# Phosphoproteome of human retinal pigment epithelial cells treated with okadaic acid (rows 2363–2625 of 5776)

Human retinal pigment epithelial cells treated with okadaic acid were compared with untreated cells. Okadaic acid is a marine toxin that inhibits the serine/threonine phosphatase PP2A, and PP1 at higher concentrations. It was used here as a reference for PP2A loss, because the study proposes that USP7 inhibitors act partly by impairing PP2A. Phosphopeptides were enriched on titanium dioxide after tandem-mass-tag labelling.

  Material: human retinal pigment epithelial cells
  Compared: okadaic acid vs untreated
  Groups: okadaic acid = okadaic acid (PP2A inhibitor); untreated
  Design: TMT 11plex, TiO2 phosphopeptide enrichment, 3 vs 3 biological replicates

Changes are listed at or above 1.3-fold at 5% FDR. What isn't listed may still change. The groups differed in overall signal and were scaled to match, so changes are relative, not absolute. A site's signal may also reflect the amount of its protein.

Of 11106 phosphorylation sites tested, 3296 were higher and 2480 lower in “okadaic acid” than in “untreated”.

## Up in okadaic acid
  ZMYM4 T118 – Zinc finger MYM-type protein 4 [Q5VZL5]	2.4x, q=0.0002
  DNM1L S529 – Dynamin-1-like protein [O00429]	2.4x, q=7e-05
  ARHGAP29 S1089 – Rho GTPase-activating protein 29 [Q52LW3]	2.4x, q=0.0001
  ARAP3 S1338 – Arf-GAP with Rho-GAP domain, ANK repeat and PH domain-containing protein 3 [Q8WWN8]	2.4x, q=0.0004
  EIF4B S207 – Eukaryotic translation initiation factor 4B [P23588]	2.4x, q=3e-06
  SP100 S394 – Nuclear autoantigen Sp-100 [P23497]	2.4x, q=0.0008
  KHSRP T100 – Far upstream element-binding protein 2 [Q92945]	2.4x, q=0.0003
  PPP2R5D S89 – Serine/threonine-protein phosphatase 2A 56 kDa regulatory subunit delta isoform [Q14738]	2.4x, q=2e-05
  UBAP2L T93 – Ubiquitin-associated protein 2-like [Q14157]	2.4x, q=0.0003
  TOP3A S971 – DNA topoisomerase 3-alpha [Q13472]	2.4x, q=0.0004
  YBX3/YBX1/YBX2 S134 – Y-box-binding protein 3 [P16989]	2.4x, q=1e-05
  RIN1 S611 – Ras and Rab interactor 1 [Q13671]	2.4x, q=2e-05
  COPA T821 – Coatomer subunit alpha [P53621]	2.4x, q=0.0005
  TMPO S250 – Lamina-associated polypeptide 2, isoforms beta/gamma [P42167]	2.4x, q=0.0008
  TMPO T251 – Lamina-associated polypeptide 2, isoforms beta/gamma [P42167]	2.4x, q=0.0001
  EIF2B4 T86 – Translation initiation factor eIF2B subunit delta [Q9UI10]	2.4x, q=0.0002
  SF1 T26 – Splicing factor 1 [Q15637]	2.4x, q=3e-05
  GPSM1 S445 – G-protein-signaling modulator 1 [Q86YR5]	2.4x, q=5e-05
  CEP170 T920 – Centrosomal protein of 170 kDa [Q5SW79]	2.4x, q=5e-05
  POLR1A T357 – DNA-directed RNA polymerase I subunit RPA1 [O95602]	2.4x, q=0.0001
  AHNAK S1747 – Neuroblast differentiation-associated protein AHNAK [Q09666]	2.4x, q=8e-06
  BCLAF1 S315 – Bcl-2-associated transcription factor 1 [Q9NYF8]	2.4x, q=3e-05
  CBX5 S95 – Chromobox protein homolog 5 [P45973]	2.4x, q=1e-05
  EIF5 S410 – Eukaryotic translation initiation factor 5 [P55010]	2.4x, q=9e-05
  ARFGAP3 S455 – ADP-ribosylation factor GTPase-activating protein 3 [Q9NP61]	2.4x, q=0.0005
  DBN1 S599 – Drebrin [Q16643]	2.4x, q=0.0002
  LMNA S406 – Prelamin-A/C [P02545]	2.4x, q=2e-05
  CCN1 S95 – CCN family member 1 [O00622]	2.4x, q=0.0002
  MICALL1 S740 – MICAL-like protein 1 [Q8N3F8]	2.4x, q=0.002
  EIF4B S192 – Eukaryotic translation initiation factor 4B [P23588]	2.4x, q=0.0002
  PPP1R13L S134 – RelA-associated inhibitor [Q8WUF5]	2.4x, q=6e-05
  CENPF S1554 – Centromere protein F [P49454]	2.4x, q=0.0001
  TRIP12 S1078 – E3 ubiquitin-protein ligase TRIP12 [Q14669]	2.4x, q=5e-05
  SEPTIN9 S85 – Septin-9 [Q9UHD8]	2.4x, q=0.0004
  KIF20B T560 – Kinesin-like protein KIF20B [Q96Q89]	2.4x, q=0.0002
  METTL3 S30 – N(6)-adenosine-methyltransferase catalytic subunit METTL3 [Q86U44]	2.4x, q=5e-05
  AKAP13 S2563 – A-kinase anchor protein 13 [Q12802]	2.4x, q=5e-06
  PATL1 S120 – Protein PAT1 homolog 1 [Q86TB9]	2.4x, q=6e-05
  AHNAK S135 – Neuroblast differentiation-associated protein AHNAK [Q09666]	2.4x, q=8e-06
  TJP1 S1051 – Tight junction protein 1 [Q07157]	2.4x, q=0.0004
  MATR3 S211 – Matrin-3 [P43243]	2.4x, q=0.0002
  RBM14 S280 – RNA-binding protein 14 [Q96PK6]	2.4x, q=1e-05
  KIAA1217 S1739 – Sickle tail protein homolog [Q5T5P2]	2.4x, q=0.0008
  TIMELESS S281 – Protein timeless homolog [Q9UNS1]	2.4x, q=8e-05
  TUBA1B/TUBA1A/TUBA3D/… T334 – Tubulin alpha-1B chain [P68363]	2.4x, q=0.0001
  PHLDB1 S489 – Pleckstrin homology-like domain family B member 1 [Q86UU1]	2.4x, q=0.0003
  MTCL1 S653 – Microtubule cross-linking factor 1 [Q9Y4B5]	2.4x, q=3e-05
  MARCKS S167 – Myristoylated alanine-rich C-kinase substrate [P29966]	2.4x, q=0.0005
  TNIK S526 – TRAF2 and NCK-interacting protein kinase [Q9UKE5]	2.4x, q=0.0002
  WIPF1 S409 – WAS/WASL-interacting protein family member 1 [O43516]	2.4x, q=0.0008
  WDR33 T1166 – pre-mRNA 3' end processing protein WDR33 [Q9C0J8]	2.4x, q=8e-05
  CEP192 S98 – Centrosomal protein of 192 kDa [Q8TEP8]	2.4x, q=8e-05
  CIAPIN1 S170 – Anamorsin [Q6FI81]	2.4x, q=0.0005
  VIM S34 – Vimentin [P08670]	2.4x, q=1e-05
  NMT1 S69 – Glycylpeptide N-tetradecanoyltransferase 1 [P30419]	2.4x, q=3e-06
  MARK2 S535 – Serine/threonine-protein kinase MARK2 [Q7KZI7]	2.4x, q=7e-05
  SLK S330 – STE20-like serine/threonine-protein kinase [Q9H2G2]	2.4x, q=0.0002
  DOCK5 S1656 – Dedicator of cytokinesis protein 5 [Q9H7D0]	2.3x, q=1e-05
  DYNC1I2 S238 – Cytoplasmic dynein 1 intermediate chain 2 [Q13409]	2.3x, q=0.0001
  KIF4A/KIF4B S1038 – Chromosome-associated kinesin KIF4A [O95239]	2.3x, q=5e-06
  MAP1A S1812 – Microtubule-associated protein 1A [P78559]	2.3x, q=0.0001
  SPAG9 S229 – C-Jun-amino-terminal kinase-interacting protein 4 [O60271]	2.3x, q=1e-05
  CEP250 S1295 – Centrosome-associated protein CEP250 [Q9BV73]	2.3x, q=0.0001
  RETREG3 S26 – Reticulophagy regulator 3 [Q86VR2]	2.3x, q=5e-06
  USP8 S434 – Ubiquitin carboxyl-terminal hydrolase 8 [P40818]	2.3x, q=0.001
  AHNAK S658 – Neuroblast differentiation-associated protein AHNAK [Q09666]	2.3x, q=1e-05
  WASHC2A S663 – WASH complex subunit 2A [Q641Q2]	2.3x, q=6e-06
  KIN S238 – DNA/RNA-binding protein KIN17 [O60870]	2.3x, q=0.0001
  MIA3 S1706 – Transport and Golgi organization protein 1 homolog [Q5JRA6]	2.3x, q=9e-06
  DPYSL2 S522 – Dihydropyrimidinase-related protein 2 [Q16555]	2.3x, q=1e-05
  PALM2AKAP2 T630 – PALM2-AKAP2 fusion protein [Q9Y2D5]	2.3x, q=2e-05
  MKI67 S2002 – Proliferation marker protein Ki-67 [P46013]	2.3x, q=0.0003
  RABL6 S492 – Rab-like protein 6 [Q3YEC7]	2.3x, q=1e-05
  RABEP1 S416 – Rab GTPase-binding effector protein 1 [Q15276]	2.3x, q=4e-05
  PCM1 S1435 – Pericentriolar material 1 protein [Q15154]	2.3x, q=0.0001
  EIF3A S988 – Eukaryotic translation initiation factor 3 subunit A [Q14152]	2.3x, q=6e-05
  CSNK1D S331 – Casein kinase I isoform delta [P48730]	2.3x, q=0.0002
  TNIK T676 and/or S680 – TRAF2 and NCK-interacting protein kinase [Q9UKE5]	2.3x, q=6e-05
  RPRD2 S1237 – Regulation of nuclear pre-mRNA domain-containing protein 2 [Q5VT52]	2.3x, q=6e-05
  TNS2 T929 – Tensin-2 [Q63HR2]	2.3x, q=0.0001
  RSF1 S540 – Remodeling and spacing factor 1 [Q96T23]	2.3x, q=5e-05
  CBX4 S182 – E3 SUMO-protein ligase CBX4 [O00257]	2.3x, q=5e-05
  SMG6 S438 – Telomerase-binding protein EST1A [Q86US8]	2.3x, q=0.0002
  STAU2 S440 – Double-stranded RNA-binding protein Staufen homolog 2 [Q9NUL3]	2.3x, q=4e-05
  BIRC6 S2222 – Dual E2 ubiquitin-conjugating enzyme/E3 ubiquitin-protein ligase BIRC6 [Q9NR09]	2.3x, q=1e-05
  RAB11FIP5 S176 – Rab11 family-interacting protein 5 [Q9BXF6]	2.3x, q=0.0002
  TRIO S2459 – Triple functional domain protein [O75962]	2.3x, q=0.0004
  LRSAM1 S499 – E3 ubiquitin-protein ligase LRSAM1 [Q6UWE0]	2.3x, q=0.0002
  NCBP2 S13 – Nuclear cap-binding protein subunit 2 [P52298]	2.3x, q=1e-05
  SCAF11 S1127 – Protein SCAF11 [Q99590]	2.3x, q=2e-05
  CLCN7 S801 – H(+)/Cl(-) exchange transporter 7 [P51798]	2.3x, q=0.002
  MATR3 T150 – Matrin-3 [P43243]	2.3x, q=5e-05
  AHNAK2 S5175 – Protein AHNAK2 [Q8IVF2]	2.3x, q=9e-06
  DYNC1LI1 T513 – Cytoplasmic dynein 1 light intermediate chain 1 [Q9Y6G9]	2.3x, q=5e-06
  UBASH3B S377 – Ubiquitin-associated and SH3 domain-containing protein B [Q8TF42]	2.3x, q=0.0002
  GTSE1 S496 – G2 and S phase-expressed protein 1 [Q9NYZ3]	2.3x, q=0.0002
  PDLIM7 S111 – PDZ and LIM domain protein 7 [Q9NR12]	2.3x, q=0.0001
  SVIL S238 – Supervillin [O95425]	2.3x, q=6e-06
  TRIOBP S2362 – TRIO and F-actin-binding protein [Q9H2D6]	2.3x, q=0.0002
  SOS1 S1134 – Son of sevenless homolog 1 [Q07889]	2.3x, q=6e-06
  DENND4C S1327 – DENN domain-containing protein 4C [Q5VZ89]	2.3x, q=0.0002
  MELK S336 – Maternal embryonic leucine zipper kinase [Q14680]	2.3x, q=0.001
  OTUD7B/OTUD7A S501 – OTU domain-containing protein 7B [Q6GQQ9]	2.3x, q=7e-06
  UBAP2L S604 – Ubiquitin-associated protein 2-like [Q14157]	2.3x, q=2e-05
  HNRNPM S575 – Heterogeneous nuclear ribonucleoprotein M [P52272]	2.3x, q=6e-05
  USP37 S138 – Ubiquitin carboxyl-terminal hydrolase 37 [Q86T82]	2.3x, q=6e-05
  HNRNPA1 S199 – Heterogeneous nuclear ribonucleoprotein A1 [P09651]	2.3x, q=4e-05
  TOMM34 S8 – Mitochondrial import receptor subunit TOM34 [Q15785]	2.3x, q=0.001
  HEATR6 S336 – HEAT repeat-containing protein 6 [Q6AI08]	2.3x, q=1e-05
  RANBP2 S2526 – E3 SUMO-protein ligase RanBP2 [P49792]	2.3x, q=0.0001
  VIM S5 – Vimentin [P08670]	2.3x, q=2e-05
  ACO1 S708 – Cytoplasmic aconitate hydratase [P21399]	2.3x, q=0.0003
  AMPD2 S80 – AMP deaminase 2 [Q01433]	2.3x, q=0.001
  TBC1D4 S566 – TBC1 domain family member 4 [O60343]	2.3x, q=8e-05
  ABCF3 S83 – ATP-binding cassette sub-family F member 3 [Q9NUQ8]	2.3x, q=0.002
  RPP38 S253 – Ribonuclease P protein subunit p38 [P78345]	2.3x, q=1e-05
  CIAPIN1 S177 – Anamorsin [Q6FI81]	2.3x, q=0.001
  PRTG T610 and/or T614 and/or S615 – Protogenin [Q2VWP7]	2.3x, q=0.0005
  TNKS1BP1 S228 – 182 kDa tankyrase-1-binding protein [Q9C0C2]	2.3x, q=4e-05
  CDC25C S168 – M-phase inducer phosphatase 3 [P30307]	2.3x, q=5e-05
  ACIN1 S825 – Apoptotic chromatin condensation inducer in the nucleus [Q9UKV3]	2.3x, q=1e-05
  MAP4 S1073 – Microtubule-associated protein 4 [P27816]	2.3x, q=1e-05
  NOSIP S36 – Nitric oxide synthase-interacting protein [Q9Y314]	2.3x, q=2e-05
  KIFC1 S71 – Kinesin-like protein KIFC1 [Q9BW19]	2.3x, q=2e-05
  PLRG1 S119 – Pleiotropic regulator 1 [O43660]	2.3x, q=9e-05
  PLS3 S339 – Plastin-3 [P13797]	2.3x, q=0.0004
  TRAFD1 S320 – TRAF-type zinc finger domain-containing protein 1 [O14545]	2.3x, q=0.0003
  SNAP23 S20 – Synaptosomal-associated protein 23 [O00161]	2.3x, q=3e-05
  G3BP2 S235 – Ras GTPase-activating protein-binding protein 2 [Q9UN86]	2.3x, q=0.0003
  ARFIP1 S368 – Arfaptin-1 [P53367]	2.3x, q=0.0006
  LIMD1 S243 – LIM domain-containing protein 1 [Q9UGP4]	2.3x, q=0.0006
  AP3D1 S9 – AP-3 complex subunit delta-1 [O14617]	2.3x, q=1e-05

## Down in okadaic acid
  TOR4A S81 – Torsin-4A [Q9NXH8]	1.5x, q=0.009
  SCAF1 S725 – Splicing factor, arginine/serine-rich 19 [Q9H7N4]	1.5x, q=0.001
  XKR8 S391 – XK-related protein 8 [Q9H6D3]	1.5x, q=0.0005
  PPHLN1 S121 – Periphilin-1 [Q8NEY8]	1.5x, q=0.007
  BCLAF1 S496 – Bcl-2-associated transcription factor 1 [Q9NYF8]	1.5x, q=0.0002
  GPATCH1 S6 and/or S8 – G patch domain-containing protein 1 [Q9BRR8]	1.5x, q=0.0004
  ITPRID2 S92 – Protein ITPRID2 [P28290]	1.5x, q=0.0009
  MAPRE3 S162 – Microtubule-associated protein RP/EB family member 3 [Q9UPY8]	1.5x, q=0.002
  MPRIP S993 – Myosin phosphatase Rho-interacting protein [Q6WCQ1]	1.5x, q=0.007
  SRRM1 S260 – Serine/arginine repetitive matrix protein 1 [Q8IYB3]	1.5x, q=0.0006
  HIRIP3 S227 – HIRA-interacting protein 3 [Q9BW71]	1.5x, q=0.0009
  HSF1 T369 – Heat shock factor protein 1 [Q00613]	1.5x, q=0.0009
  NAB2 S6 – NGFI-A-binding protein 2 [Q15742]	1.5x, q=0.003
  STXBP5 T784 – Syntaxin-binding protein 5 [Q5T5C0]	1.5x, q=0.003
  ZMYND8 S737 – MYND-type zinc finger-containing chromatin reader ZMYND8 [Q9ULU4]	1.5x, q=0.0003
  FAM76B S193 – Protein FAM76B [Q5HYJ3]	1.5x, q=0.0009
  ZNF316 S112 – Zinc finger protein 316 [A6NFI3]	1.5x, q=0.0003
  CHAMP1 S382 – Chromosome alignment-maintaining phosphoprotein 1 [Q96JM3]	1.5x, q=0.0008
  MLLT1 S292 – Protein ENL [Q03111]	1.5x, q=0.0006
  SRRM1 S626 and/or S628 – Serine/arginine repetitive matrix protein 1 [Q8IYB3]	1.5x, q=0.0002
  TMX1 S247 – Thioredoxin-related transmembrane protein 1 [Q9H3N1]	1.5x, q=0.0003
  WAPL S77 – Wings apart-like protein homolog [Q7Z5K2]	1.5x, q=0.0005
  MAP4 S787 – Microtubule-associated protein 4 [P27816]	1.5x, q=0.0003
  VRK3 S82 and/or S83 – Serine/threonine-protein kinase VRK3 [Q8IV63]	1.5x, q=0.02
  FOXK2 S30 – Forkhead box protein K2 [Q01167]	1.5x, q=0.04
  PDAP1 S60 – 28 kDa heat- and acid-stable phosphoprotein [Q13442]	1.5x, q=0.0002
  PARN S619 – Poly(A)-specific ribonuclease PARN [O95453]	1.5x, q=0.0005
  USP32 S1372 – Ubiquitin carboxyl-terminal hydrolase 32 [Q8NFA0]	1.5x, q=0.04
  SLC39A7 S275 – Zinc transporter SLC39A7 [Q92504]	1.5x, q=0.0005
  MICAL3 S685 – [F-actin]-monooxygenase MICAL3 [Q7RTP6]	1.5x, q=0.004
  SLC20A1 S267 – Sodium-dependent phosphate transporter 1 [Q8WUM9]	1.5x, q=0.002
  BOP1 Y122 – Ribosome biogenesis protein BOP1 [Q14137]	1.5x, q=0.004
  TAF12 S51 – Transcription initiation factor TFIID subunit 12 [Q16514]	1.5x, q=0.0006
  ORC1 S311 – Origin recognition complex subunit 1 [Q13415]	1.5x, q=0.0009
  MAP1B S1501 – Microtubule-associated protein 1B [P46821]	1.5x, q=0.0004
  MKI67 S1376 – Proliferation marker protein Ki-67 [P46013]	1.5x, q=0.001
  SRSF11 S449 – Serine/arginine-rich splicing factor 11 [Q05519]	1.5x, q=0.0006
  CDS2 S33 – Phosphatidate cytidylyltransferase 2 [O95674]	1.5x, q=0.001
  SEC62 T158 – Translocation protein SEC62 [Q99442]	1.5x, q=0.002
  MAP1B Y1410 – Microtubule-associated protein 1B [P46821]	1.5x, q=0.01
  RSRC2 T220 and/or S222 – Arginine/serine-rich coiled-coil protein 2 [Q7L4I2]	1.5x, q=0.004
  BCL9L S987 – B-cell CLL/lymphoma 9-like protein [Q86UU0]	1.5x, q=0.0002
  NOP58 S514 – Nucleolar protein 58 [Q9Y2X3]	1.5x, q=0.004
  UFL1 S458 – E3 UFM1-protein ligase 1 [O94874]	1.5x, q=0.0007
  IRF2BP1 S384 – Interferon regulatory factor 2-binding protein 1 [Q8IU81]	1.5x, q=0.0003
  MAP1B S2256 – Microtubule-associated protein 1B [P46821]	1.5x, q=0.0002
  STXBP5 S785 – Syntaxin-binding protein 5 [Q5T5C0]	1.5x, q=0.002
  SRRM2 S1911 and/or S1919 – Serine/arginine repetitive matrix protein 2 [Q9UQ35]	1.5x, q=0.004
  TNS1 S1024 – Tensin-1 [Q9HBL0]	1.5x, q=0.0006
  GOLM1 T255 – Golgi membrane protein 1 [Q8NBJ4]	1.5x, q=0.007
  SRRM2 S1916 – Serine/arginine repetitive matrix protein 2 [Q9UQ35]	1.5x, q=0.0004
  ATRX S875 – Transcriptional regulator ATRX [P46100]	1.5x, q=0.0009
  TMPO S66 – Lamina-associated polypeptide 2, isoform alpha [P42166]	1.5x, q=0.0004
  THRAP3 S408 – Thyroid hormone receptor-associated protein 3 [Q9Y2W1]	1.5x, q=0.0002
  GBF1 S1299 – Golgi-specific brefeldin A-resistance guanine nucleotide exchange factor 1 [Q92538]	1.5x, q=0.0006
  SRRM2 S377 and/or S398 – Serine/arginine repetitive matrix protein 2 [Q9UQ35]	1.5x, q=0.002
  NSRP1 S457 – Nuclear speckle splicing regulatory protein 1 [Q9H0G5]	1.5x, q=0.0009
  TPR S2037 – Nucleoprotein TPR [P12270]	1.5x, q=0.001
  CCDC25 S204 – Coiled-coil domain-containing protein 25 [Q86WR0]	1.5x, q=0.0005
  DDX11L8/DDX11 S204 – Putative ATP-dependent DNA helicase DDX11-like protein 8 [A8MPP1]	1.5x, q=0.01
  HMGA1 S103 – High mobility group protein HMG-I/HMG-Y [P17096]	1.5x, q=0.0002
  PSMA3 S250 – Proteasome subunit alpha type-3 [P25788]	1.5x, q=0.0002
  LYN S13 – Tyrosine-protein kinase Lyn [P07948]	1.5x, q=0.001
  PYGO2 S40 – Pygopus homolog 2 [Q9BRQ0]	1.5x, q=0.0009
  NCL S60 – Nucleolin [P19338]	1.5x, q=0.008
  RALBP1 S645 – RalA-binding protein 1 [Q15311]	1.5x, q=0.002
  SLC16A1 S220 – Monocarboxylate transporter 1 [P53985]	1.5x, q=0.03
  ATAD2 S327 – ATPase family AAA domain-containing protein 2 [Q6PL18]	1.5x, q=0.001
  MCRS1 S282 – Microspherule protein 1 [Q96EZ8]	1.5x, q=0.0005
  WAC S53 – WW domain-containing adapter protein with coiled-coil [Q9BTA9]	1.5x, q=0.001
  HMGA1 S102 – High mobility group protein HMG-I/HMG-Y [P17096]	1.5x, q=0.0002
  ZC3H18 S534 – Zinc finger CCCH domain-containing protein 18 [Q86VM9]	1.5x, q=0.0002
  SLC38A2 Y41 – Sodium-coupled neutral amino acid symporter 2 [Q96QD8]	1.5x, q=0.002
  ZCCHC7 S482 – Zinc finger CCHC domain-containing protein 7 [Q8N3Z6]	1.5x, q=0.003
  SLC39A7 S276 – Zinc transporter SLC39A7 [Q92504]	1.5x, q=0.0004
  SRSF11 S434 – Serine/arginine-rich splicing factor 11 [Q05519]	1.5x, q=0.003
  RBM15 S109 – RNA-binding protein 15 [Q96T37]	1.5x, q=0.004
  USP10 S365 – Ubiquitin carboxyl-terminal hydrolase 10 [Q14694]	1.5x, q=0.008
  IGF2BP1 S181 – Insulin-like growth factor 2 mRNA-binding protein 1 [Q9NZI8]	1.5x, q=0.0006
  DDX42 S96 – ATP-dependent RNA helicase DDX42 [Q86XP3]	1.5x, q=0.0003
  MCM10 T85 – Protein MCM10 homolog [Q7L590]	1.5x, q=0.002
  MAP1B S1252 – Microtubule-associated protein 1B [P46821]	1.5x, q=0.002
  ZMYND8 S475 – MYND-type zinc finger-containing chromatin reader ZMYND8 [Q9ULU4]	1.5x, q=0.0003
  LIG1 S199 – DNA ligase 1 [P18858]	1.5x, q=0.004
  PRPF38A S193 and/or S194 – Pre-mRNA-splicing factor 38A [Q8NAV1]	1.5x, q=0.001
  PBDC1 S197 – Protein PBDC1 [Q9BVG4]	1.5x, q=0.003
  DOCK1 S1681 – Dedicator of cytokinesis protein 1 [Q14185]	1.5x, q=0.0007
  PMS2/PMS2CL S445 – Mismatch repair endonuclease PMS2 [P54278]	1.5x, q=0.0009
  EIF5B S135 – Eukaryotic translation initiation factor 5B [O60841]	1.5x, q=0.0008
  GOLPH3 S35 – Golgi phosphoprotein 3 [Q9H4A6]	1.5x, q=0.0003
  FYTTD1 S23 – UAP56-interacting factor [Q96QD9]	1.5x, q=0.02
  TNKS1BP1 S1385 – 182 kDa tankyrase-1-binding protein [Q9C0C2]	1.5x, q=0.006
  SRRM2 S1913 – Serine/arginine repetitive matrix protein 2 [Q9UQ35]	1.5x, q=0.0005
  TMBIM1 S81 – Protein lifeguard 3 [Q969X1]	1.5x, q=0.002
  MCM4 T7 – DNA replication licensing factor MCM4 [P33991]	1.5x, q=0.002
  SRRM1 S549 and/or S551 – Serine/arginine repetitive matrix protein 1 [Q8IYB3]	1.5x, q=0.0005
  TP53BP1 S523 – TP53-binding protein 1 [Q12888]	1.5x, q=0.01
  GPALPP1 T138 and/or S140 and/or S141 – GPALPP motifs-containing protein 1 [Q8IXQ4]	1.5x, q=0.02
  C9orf78 S15 – Splicing factor C9orf78 [Q9NZ63]	1.5x, q=0.0003
  TERF2IP S203 – Telomeric repeat-binding factor 2-interacting protein 1 [Q9NYB0]	1.5x, q=0.0004
  PPP1R14B S32 – Protein phosphatase 1 regulatory subunit 14B [Q96C90]	1.5x, q=0.0004
  PWP2 S891 and/or S898 and/or S902 – Periodic tryptophan protein 2 homolog [Q15269]	1.5x, q=0.003
  RSF1 S473 – Remodeling and spacing factor 1 [Q96T23]	1.5x, q=0.0004
  MAP7D1 S93 and/or T97 – MAP7 domain-containing protein 1 [Q3KQU3]	1.5x, q=0.01
  RABGEF1 S390 – Rab5 GDP/GTP exchange factor [Q9UJ41]	1.5x, q=0.005
  SRP72 S621 – Signal recognition particle subunit SRP72 [O76094]	1.5x, q=0.0004
  DOCK6 S176 – Dedicator of cytokinesis protein 6 [Q96HP0]	1.4x, q=0.006
  MAST4 S2442 – Microtubule-associated serine/threonine-protein kinase 4 [O15021]	1.4x, q=0.0006
  MAP4K4 S805 – Mitogen-activated protein kinase kinase kinase kinase 4 [O95819]	1.4x, q=0.02
  YTHDF1 S2 and/or S5 and/or T8 – YTH domain-containing family protein 1 [Q9BYJ9]	1.4x, q=0.001
  ILF3 S382 – Interleukin enhancer-binding factor 3 [Q12906]	1.4x, q=0.0002
  NEXN S243 – Nexilin [Q0ZGT2]	1.4x, q=0.002
  GMPS S332 – GMP synthase [glutamine-hydrolyzing] [P49915]	1.4x, q=0.002
  GPATCH4 S139 – G patch domain-containing protein 4 [Q5T3I0]	1.4x, q=0.01
  MAP1B T1503 – Microtubule-associated protein 1B [P46821]	1.4x, q=0.001
  ZC3H18 S868 – Zinc finger CCCH domain-containing protein 18 [Q86VM9]	1.4x, q=0.0003
  MTCL1 T1417 and/or S1421 – Microtubule cross-linking factor 1 [Q9Y4B5]	1.4x, q=0.002
  EVL S331 – Ena/VASP-like protein [Q9UI08]	1.4x, q=0.002
  WASHC2A/WASHC2C S158 and/or S160 – WASH complex subunit 2A [Q641Q2]	1.4x, q=0.001
  MIA3 S1906 – Transport and Golgi organization protein 1 homolog [Q5JRA6]	1.4x, q=0.003
  AHCTF1 S1160 – Protein ELYS [Q8WYP5]	1.4x, q=0.0008
  HRH1 S277 – Histamine H1 receptor [P35367]	1.4x, q=0.05
  MAP1S S640 – Microtubule-associated protein 1S [Q66K74]	1.4x, q=0.0003
  H2BC14/H2BC15/H2BC9/… S113 – Histone H2B type 1-M [Q99879]	1.4x, q=0.03
  SRRM2 S876 – Serine/arginine repetitive matrix protein 2 [Q9UQ35]	1.4x, q=0.01
  RFC1 S368 – Replication factor C subunit 1 [P35251]	1.4x, q=0.001
  RBMX2 S188 – RNA-binding motif protein, X-linked 2 [Q9Y388]	1.4x, q=0.03
  TRA2B S22 – Transformer-2 protein homolog beta [P62995]	1.4x, q=0.0009
  USP10 S576 – Ubiquitin carboxyl-terminal hydrolase 10 [Q14694]	1.4x, q=0.0007
  NCAPD3 S1384 – Condensin-2 complex subunit D3 [P42695]	1.4x, q=0.04
  VPS4B S102 – Vacuolar protein sorting-associated protein 4B [O75351]	1.4x, q=0.0004